pbpX, Putative penicillin-binding protein PbpX, Bacillus subtilis

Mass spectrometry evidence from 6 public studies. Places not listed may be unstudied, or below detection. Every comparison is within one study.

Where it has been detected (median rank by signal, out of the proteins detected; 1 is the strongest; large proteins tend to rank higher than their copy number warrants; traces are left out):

cultured cells; no. 930 of 1700 (5 studies, 750 to 1200)
pellicle biofilm; no. 1500 of 2500 (1 study)

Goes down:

3% ethanol (60 min) vs untreated, in stressosome deletion strain [Bacillus subtilis PY79 cells with clean deletion of rsbRA-rsbS and all other stressosome components]: 1.6x (n=3)
3% ethanol (60 min) vs untreated, in rsbRA/rsbS stop-codon strain [Bacillus subtilis PY79 cells with stop codons in rsbRA and rsbS and deletion of other stressosome components]: 1.7x (n=3)
ymcA deletion vs wild type, late exponential phase [Bacillus subtilis 168 cells grown in LB]: 1.5x (n=4)